# Mus musculus Ehmt2, Histone-lysine N-methyltransferase EHMT2

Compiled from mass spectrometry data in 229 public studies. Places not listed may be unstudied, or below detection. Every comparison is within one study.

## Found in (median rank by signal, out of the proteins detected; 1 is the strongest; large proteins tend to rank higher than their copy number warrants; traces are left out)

- embryo head [rank 930 of 7400 (1 study)]
- nucleus pulposus [rank 890 of 4300 (1 study)]
- intestinal epithelial cells [rank 1300 of 7300 (1 study)]
- MH22a cells [rank 1300 of 6300 (1 study)]
- somites [rank 1500 of 7500 (1 study)]
- anterior presomitic mesoderm [rank 1500 of 7500 (1 study)]
- posterior presomitic mesoderm [rank 1500 of 7400 (1 study)]
- blood progenitor cells [rank 1700 of 8300 (1 study)]
- activated CD4+ T cells [rank 1300 of 4600 (2 studies, 1200 to 1400)]
- spermatocytes [rank 1600 of 7000 (1 study)]
- spermatogonia [rank 1600 of 5900 (2 studies, 1400 to 1800)]
- neocortex [rank 1500 of 5100 (1 study)]
- Hoxb8 progenitor cells [rank 1500 of 4800 (1 study)]
- cortical neurons (Mus musculus with West Nile virus) [rank 1500 of 4800 (1 study)]
- ovary [rank 1800 of 6900 (2 studies, 250 to 3400)]
- preCFU-E bone marrow progenitors [rank 1600 of 4400 (1 study)]
- Th17 cells [rank 1900 of 6000 (1 study)]
- preMegE bone marrow progenitors [rank 1500 of 4200 (1 study)]
- naive CD4+ T cells [rank 1600 of 4200 (2 studies, 1600 to 1700)]
- neural stem cells [rank 2100 of 6500 (2 studies, 1600 to 2600)]
- MutuDC cells [rank 2100 of 6400 (1 study)]
- B16-F10 cells [rank 2300 of 7400 (1 study)]
- lung adenocarcinoma cells [rank 2000 of 5500 (1 study)]
- head [rank 2100 of 5800 (1 study)]
- ML-1 cells [rank 2300 of 7000 (1 study)]
- retinal progenitor cells [rank 1900 of 4700 (1 study)]
- colon epithelium (Mus musculus with Citrobacter rodentium) [rank 2200 of 6300 (1 study)]
- inhibitory forebrain neurons [rank 1800 of 3800 (1 study)]
- Neuro-2a cells [rank 2400 of 6900 (3 studies, 1900 to 2900)]
- embryo [rank 2200 of 5700 (1 study)]
- lung tumor [rank 2000 of 4400 (1 study)]
- bone marrow pro/pre-B cells [rank 2000 of 4200 (1 study)]
- T cells [rank 2500 of 6800 (2 studies, 1700 to 3300)]
- mIMCD-3 cells [rank 2200 of 5100 (2 studies, 2000 to 2400)]
- neural progenitor cells [rank 2200 of 4600 (2 studies, 1600 to 2700)]
- primary myoblasts [rank 2300 of 5000 (2 studies, 1800 to 2700)]
- femur [rank 2600 of 6200 (1 study)]
- activated splenocytes [rank 2300 of 5000 (1 study)]
- spinal cord stem cell cultures [rank 2300 of 4900 (1 study)]
- NIH-3T3 cells [rank 2800 of 6800 (3 studies, 2700 to 3700)]
- pancreatic epithelial cells [rank 2500 of 5400 (1 study)]
- KP-1 cells [rank 2000 of 3600 (1 study)]
- MEF cells [rank 2500 of 5100 (1 study)]
- CLU177 cells [rank 2200 of 4100 (1 study)]
- hepatoma cells [rank 3200 of 8600 (1 study)]
- AML cells [rank 2600 of 5600 (1 study)]
- NSC-34 cells [rank 2900 of 6300 (1 study)]
- E0771 cells [rank 2900 of 6000 (1 study)]
- lymph node T cells [rank 3100 of 7000 (1 study)]
- N9 microglia [rank 2900 of 6300 (1 study)]
- colon epithelial cells [rank 3100 of 6800 (3 studies, 2300 to 3600)]
- Ba/F3 cells [rank 2700 of 5300 (2 studies, 2600 to 2800)]
- pelvis [rank 2900 of 6100 (1 study)]
- pre-B cells [rank 2100 of 3100 (1 study)]
- J774A.1 cells [rank 2900 of 5900 (1 study)]
- LLC cells [rank 2800 of 5500 (1 study)]
- forearm bone [rank 3100 of 6400 (1 study)]
- gastruloids [rank 2800 of 5500 (1 study)]
- embryonic cerebral cortex [rank 3100 of 6200 (2 studies, 3000 to 3100)]
- neuroblastoma tumor [rank 3600 of 8200 (2 studies, 3200 to 3900)]
- iKras PDAC cells [rank 2800 of 5100 (1 study)]
- cortical neurons [rank 3000 of 5800 (4 studies, 1600 to 4500)]
- B cells [rank 3300 of 6800 (2 studies, 2800 to 3700)]
- kidney medullary cells [rank 2600 of 4200 (1 study)]
- retina [rank 3200 of 6500 (4 studies, 2800 to 4600)]
- fetal liver HSPCs [rank 2300 of 3300 (1 study)]
- spleen B cells [rank 3100 of 5900 (2 studies, 3000 to 3200)]
- Th2 cells [rank 3400 of 7200 (2 studies, 2800 to 4100)]
- bone marrow inflammatory monocytes [rank 3300 of 6700 (1 study)]
- Pfa1 cells [rank 2600 of 4100 (1 study)]
- cerebellum [rank 3000 of 5500 (1 study)]
- marginal zone B cells [rank 2900 of 4900 (1 study)]
- liver [rank 3500 of 7200 (8 studies, middle half 2800 to 5900)]
- CGR8 cells [rank 3200 of 6000 (1 study)]
- splenic marginal zone B cells [rank 2900 of 4900 (1 study)]
- embryonic stem cells [rank 3000 of 5000 (21 studies, middle half 2800 to 3100)]
- cardiac outflow tract [rank 3300 of 6200 (1 study)]
- CD4+ T cells [rank 3500 of 7100 (7 studies, 2600 to 4600)]
- spinal cord neural stem cells [rank 3100 of 5400 (1 study)]
- induced regulatory T cells [rank 2600 of 3800 (1 study)]
- Hepa 1-6 cells [rank 3700 of 7800 (1 study)]
- glomerular endothelial cells [rank 2700 of 4000 (1 study)]
- activated B cells [rank 3700 of 7800 (2 studies, 3200 to 4300)]
- mast cells [rank 3500 of 6600 (1 study)]
- pancreatic cancer cells [rank 3600 of 7100 (1 study)]
- cytotoxic T cells [rank 3500 of 6600 (5 studies, 1900 to 3800)]
- CD8+ T cells [rank 3700 of 7100 (8 studies, middle half 3000 to 4500)]
- IMG microglial cells [rank 3800 of 7700 (2 studies, 3400 to 4300)]
- fibroblasts [rank 3500 of 6400 (2 studies, 2700 to 4300)]
- thymus [rank 3900 of 7900 (2 studies, 3100 to 4800)]
- immortalized bone marrow-derived macrophages [rank 3400 of 5700 (2 studies, 2900 to 3800)]
- GT1-7 cells [rank 2900 of 4200 (1 study)]
- forebrain excitatory neurons [rank 3100 of 4700 (1 study)]
- hematopoietic progenitor cells [rank 3700 of 6600 (1 study)]
- mini-oocytes [rank 3500 of 6000 (1 study)]
- pancreatic cancer organoids [rank 3200 of 5100 (1 study)]
- bone marrow-derived macrophages [rank 4000 of 7800 (3 studies, 3100 to 4800)]
- cortical astrocytes [rank 3700 of 6500 (1 study)]
- podocytes [rank 3900 of 7400 (1 study)]
- lung [rank 4300 of 8800 (4 studies, 1500 to 6400)]
- muscle stem cells [rank 3800 of 6900 (1 study)]
- primary neurons [rank 4400 of 9200 (1 study)]
- cerebral cortex [rank 3300 of 4900 (2 studies, 1700 to 4800)]
- calvaria [rank 3100 of 4600 (1 study)]
- embryonic fibroblasts [rank 3800 of 6500 (13 studies, middle half 3000 to 3900)]
- microglia [rank 4000 of 7200 (4 studies, 3300 to 5900)]
- spleen [rank 4400 of 8300 (5 studies, 1500 to 5100)]
- glomeruli [rank 4800 of 9700 (1 study)]
- round spermatids [rank 4100 of 7000 (1 study)]
- kidney [rank 4300 of 7500 (4 studies, 3200 to 6000)]
- MIN6 cells [rank 4500 of 8300 (1 study)]
- pluripotent stem cells [rank 4200 of 7000 (1 study)]
- γδT17 cells [rank 3900 of 6100 (1 study)]
- spinal cord macrophages [rank 4600 of 8400 (1 study)]
- small cell lung cancer cells [rank 3800 of 5700 (1 study)]
- testis [rank 4300 of 7200 (3 studies, 3400 to 5300)]
- LM3 cells [rank 3900 of 5800 (1 study)]
- BMA3.1A7 cells [rank 3800 of 5500 (1 study)]
- RAW264.7 cells [rank 4200 of 6200 (1 study)]
- C2C12 cells [rank 4500 of 7200 (1 study)]
- BV-2 cells [rank 4200 of 6200 (3 studies, 1000 to 4700)]
- glomerulus [rank 4300 of 6300 (3 studies, 2700 to 5000)]
- hippocampus [rank 4500 of 6600 (1 study)]
- lung fibroblasts [rank 4800 of 7100 (1 study)]
- kidney glomerulus [rank 5400 of 8800 (1 study)]
- striatum [rank 5500 of 8800 (1 study)]
- brain [rank 6200 of 9400 (3 studies, 5100 to 6300)]

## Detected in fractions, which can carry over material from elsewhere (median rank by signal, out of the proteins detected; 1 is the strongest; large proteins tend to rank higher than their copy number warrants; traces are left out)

- embryonic stem cells, mitotic chromosomes [rank 440 of 3100 (1 study)]
- early differentiated embryonic stem cells, chromatin [rank 800 of 4200 (1 study)]
- pluripotent stem cells, chromatin [rank 950 of 5600 (1 study)]
- embryonic stem cells, chromatin [rank 760 of 3500 (5 studies, 490 to 1100)]
- epiblast stem cells, chromatin [rank 990 of 4000 (1 study)]
- embryonic stem cells, nucleus [rank 1100 of 4900 (2 studies, 710 to 1600)]
- C2C12 cells, nucleus [rank 1400 of 5800 (1 study)]

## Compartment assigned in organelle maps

- nucleus, including nuclear pore complex [cortical neurons]
- nuclear chromatin [E14TG2a cells]
- chromatin [E14TG2a cells]

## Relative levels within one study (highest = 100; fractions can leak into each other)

- microglia 100, BV-2 cells 45, cultured microglia 7
- fractions of neural stem cells: nucleus 100, whole 28, cytosol 4
- fractions of 4T1 cells: small extracellular vesicles 100, large extracellular vesicles 25, blebbisomes 21

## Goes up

- LPS + IL-4 stimulation vs naive [primary B cells from mouse lymph nodes, activated in culture]: 2.1-fold (n=3)
- activated vs naive [primary B cells from mouse lymph nodes]: 1.9-fold (n=3)
- anti-CD40 + IL-4 (40 h) vs naive [B cells purified from lymph nodes of adult C57BL/6 mice]: 2.1-fold (n=3)
- anti-IgM (40 h) vs naive [B cells purified from lymph nodes of adult C57BL/6 mice]: 1.9-fold (n=3)
- anti-IgM + anti-CD40 (40 h) vs naive [B cells purified from lymph nodes of adult C57BL/6 mice]: 2-fold (n=3)
- anti-IgM + anti-CD40 + IL-4 (40 h) vs naive [B cells purified from lymph nodes of adult C57BL/6 mice]: 2.2-fold (n=3)
- anti-IgM + IL-4 (40 h) vs naive [B cells purified from lymph nodes of adult C57BL/6 mice]: 2.4-fold (n=3)
- wild-type C. rodentium-attached cells (6 dpi) vs uninfected [EpCAM+ colonic epithelial cells sorted from distal colon of C57BL/6 mice]: 1.4-fold (n=3)
- CRM12 C. rodentium-attached cells (6 dpi) vs uninfected [EpCAM+ colonic epithelial cells sorted from distal colon of C57BL/6 mice]: 1.5-fold (n=3)
- CYLD-deficient vs wild-type, day 4 of reprogramming [mouse embryonic fibroblasts and early iPSC colonies during reprogramming with Yamanaka factors]: 1.5-fold (n=3)
- 2i + LIF medium vs serum + LIF medium [chromatin purified by SPACE from 46C mouse embryonic stem cells]: 2-fold (n=2)
- epiblast-like cells (48 h differentiation) vs naive embryonic stem cells, both wild type [epiblast-like cells differentiated for 48 h from mouse J1 embryonic stem cells vs naive mouse J1 embryonic stem cells cultured in 2i/LIF]: 1.7-fold (n=3)
- 120 h vs 0 h [mouse embryonic stem cell-derived gastruloids]: 2.3-fold (n=3)
- wild-type Citrobacter rodentium infection vs uninfected [intestinal epithelial cells isolated from the colon of mice]: 1.3-fold (n=2)
- C26 tumour-bearing cachexia vs PBS control, both vehicle-treated [liver of adult male CD2F1 mice]: 2-fold (n=4)
- IFN-γ and LPS (24 h) vs untreated [mouse RAW264.7 macrophage cell line]: 4.1-fold (n=3, technical repeats)
- round spermatids vs late diplotene spermatocytes [sorted male germ cells from mouse testis]: 4.6-fold (n=3)

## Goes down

- Compound 27 Elovl1 inhibitor (7 days) vs vehicle [membrane fraction of bone marrow cells from INR leukemic mice co-cultured with bone marrow endothelial cells]: 1.9-fold (n=3)
- 4 weeks vs 1 week of age [brain of C57BL/6J mice]: 2.1-fold (n=9)
- C. rodentium-attached vs non-attached cells, wild-type infection at 6 dpi [EpCAM+ colonic epithelial cells sorted from distal colon of C57BL/6 mice]: 1.3-fold (n=3)
- 6-AN/Cys@ZIF-8 (24 h) vs untreated [mouse Hepa1-6 hepatoma cells]: 1.8-fold (n=4)
- Pam3CSK4 priming then transfected Kdo2-lipid A vs untreated [immortalized bone-marrow-derived macrophages from mice]: 3.4-fold (n=3)
- differentiated enterocyte-like state (Wnt inhibition with IWP-2) vs crypt-like state (Wnt stimulation with CHIR99021) [mini-gut organoids grown from mouse Lgr5+ intestinal stem cells in Matrigel]: 2.6-fold (n=3)
- differentiated (Wnt inhibition, IWP-2) vs crypt-like (Wnt stimulation, CHIR99021) [mini-gut organoids grown in Matrigel from mouse Lgr5+ intestinal stem cells]: 2.5-fold (n=3)
- 4 weeks vs 1 week of age [kidney of C57BL/6J mice]: 2.2-fold (n=10)
- Neisseria OMVs (50 µg/mL, 24 h) vs PBS [mouse macrophages in culture]: 1.9-fold (n=3)
- ERK inhibitor (24 h) vs DMSO [primary myoblasts isolated from mouse gastrocnemius muscle and expanded in culture]: 2.5-fold (n=3)
- spared nerve injury vs sham surgery, 7 days after [sciatic nerve of 12-week-old male mice]: 2.2-fold (n=6)
- zygotene vs leptotene spermatocytes [sorted male germ cells from mouse testis]: 3.1-fold (n=3)
- cold (5 °C) vs thermoneutral (30 °C), 3 weeks [subcutaneous white adipose tissue of male C57BL/6J mice]: 1.7-fold (n=5)

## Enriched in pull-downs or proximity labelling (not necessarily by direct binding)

- MECP2 BioID pull-down vs luciferase BioID control [BioID streptavidin pull-downs from cultured mouse cortical neurons]: 2.2-fold (n=3)
- EdU pulse vs DMSO control, harvested immediately [streptavidin pull-downs of EdU-labelled DNA-bound proteins from murine polyomavirus-infected C57 mouse embryonic fibroblasts]: quantified only in Pulse EdU (n=5)
- Mta2-GFP pull-down vs untagged control pull-down [anti-GFP pull-downs from nuclear extracts of mouse E14 embryonic stem cells]: 8.3-fold (n=3, technical repeats)
- flow-sorted mitotic chromosomes vs mitotic lysate pellet [mitotic lysate pellet of metaphase-arrested mouse E14Tg2a embryonic stem cells]: 5-fold (n=3)
- BirA*-LSD1 pull-down vs BirA*-NLS, retinoic acid for 66 h [streptavidin pull-downs from mouse embryonic stem cells stably expressing BirA* fusion proteins]: 2.8-fold (n=4)
- H3K9me3-targeted ProtA-Turbo vs IgG-targeted control, in Suv39h1/2 double knockout cells [streptavidin pull-downs after antibody-targeted ProtA-Turbo biotinylation in mouse embryonic stem cells]: 2.2-fold (n=3)
- biotin-MBD2a pull-down vs control pull-down [streptavidin pull-downs from nuclear extracts of mouse embryonic stem cells]: 48-fold (n=3)
- Flag-SUZ12-L pull-down vs untagged Suz12 knockout [anti-FLAG pull-downs from nuclear extracts of mouse embryonic stem cells]: 18-fold (n=3)
- Flag-SUZ12-S pull-down vs untagged Suz12 knockout [anti-FLAG pull-downs from nuclear extracts of mouse embryonic stem cells]: 13-fold (n=3)
- KLF5 antibody pull-down vs IgG control [anti-KLF5 and control IgG immunoprecipitations from mouse E14 embryonic stem cells]: quantified only in ESC KLF5 (n=3)
- MBD3-3xFLAG pull-down vs untagged control pull-down [anti-FLAG pull-downs from nuclear extract of mouse epiblast stem cells]: 2.7-fold (n=3)
- KLF5 antibody pull-down vs IgG control [anti-KLF5 and control IgG immunoprecipitations from mouse trophoblast stem cells]: quantified only in TSC KLF5 (n=3)

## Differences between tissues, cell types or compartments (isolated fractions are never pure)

- nucleus vs whole cell input [mouse neural stem cells]: 3.6-fold higher (n=4)
- nucleus vs cytosol [mouse neural stem cells]: 24-fold higher (n=4)
- pDC vs cDC2 [Mus musculus]: 1.5-fold lower (n=4)

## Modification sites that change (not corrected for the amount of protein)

- S1240 phosphorylation (Q9Z148): JAK2 V617F vs wild-type JAK2, both untreated [mouse Ba/F3 pro-B cells expressing JAK2]: quantified only in V617F untreated (n=4)
- S1240 phosphorylation (Q9Z148): ruxolitinib and EPO vs EPO alone, wild-type JAK2 [mouse Ba/F3 pro-B cells expressing JAK2]: quantified only in WT RUX+EPO (n=4)
- S1240 phosphorylation (Q9Z148): Ybx1 shRNA knockdown vs non-targeting shRNA [mouse Ba/F3 pro-B cells expressing JAK2 V617F]: 2.3-fold higher (n=4)
- S172 phosphorylation (Q9Z148): JAK2 V617F vs wild-type JAK2, both untreated [mouse Ba/F3 pro-B cells expressing JAK2]: quantified only in V617F untreated (n=4)
- S193 phosphorylation (Q9Z148): Ybx1 shRNA knockdown vs non-targeting shRNA [mouse Ba/F3 pro-B cells expressing JAK2 V617F]: 1.6-fold lower (n=4)
- S285 phosphorylation (Q9Z148): HBSS starvation (1 h) vs fed DMEM, in ULK1-re-expressing cells [ULK1/ULK2 double knockout mouse embryonic fibroblasts]: 3.7-fold lower (n=5)
- S285 phosphorylation (Q9Z148): 30 min of epiblast-like cell induction vs untreated [mouse embryonic stem cells (E14TG2a) differentiated towards epiblast-like cells]: quantified only in 30 min (n=4)
- S285 and/or S289 phosphorylation (Q9Z148): 4OHT induction of cRAF-ErT2 (2 h) vs non-induced, both with DMSO [Erk1-knockout, Erk2-null mouse embryonic stem cells expressing analogue-sensitive Erk2 Q103A and inducible cRAF-ErT2]: 1.9-fold higher (n=3)
- S285 and/or S289 phosphorylation (Q9Z148): 1-NM-PP1 vs DMSO pretreatment, both with 4OHT induction [Erk1-knockout, Erk2-null mouse embryonic stem cells expressing analogue-sensitive Erk2 Q103A and inducible cRAF-ErT2]: 1.6-fold lower (n=3)
- S287 phosphorylation (Q9Z148): insulin stimulation vs no insulin, both untreated [3T3-L1 adipocytes differentiated in culture from fibroblasts]: quantified only in control insulin (n=4)
- S287 phosphorylation (Q9Z148): HBSS starvation (1 h) vs fed DMEM, in ULK1-re-expressing cells [ULK1/ULK2 double knockout mouse embryonic fibroblasts]: 1.6-fold lower (n=5)
- S287 phosphorylation (Q9Z148): 30 min of epiblast-like cell induction vs untreated [mouse embryonic stem cells (E14TG2a) differentiated towards epiblast-like cells]: quantified only in 30 min (n=4)
- S465 phosphorylation (Q9Z148): JAK2 V617F vs wild-type JAK2, both untreated [mouse Ba/F3 pro-B cells expressing JAK2]: quantified only in V617F untreated (n=4)
- S465 phosphorylation (Q9Z148): 72 h of epiblast-like cell induction vs untreated [mouse embryonic stem cells (E14TG2a) differentiated towards epiblast-like cells]: 3.2-fold higher (n=4)
- S466 phosphorylation (Q9Z148): JAK2 V617F vs wild-type JAK2, both untreated [mouse Ba/F3 pro-B cells expressing JAK2]: quantified only in V617F untreated (n=4)
- S466 phosphorylation (Q9Z148): ruxolitinib and EPO vs EPO alone, wild-type JAK2 [mouse Ba/F3 pro-B cells expressing JAK2]: 3.2-fold higher (n=4)
- T608 phosphorylation (Q9Z148): long-acting glucagon analogue vs vehicle, chow diet [liver of mice]: 1.6-fold lower (n=4)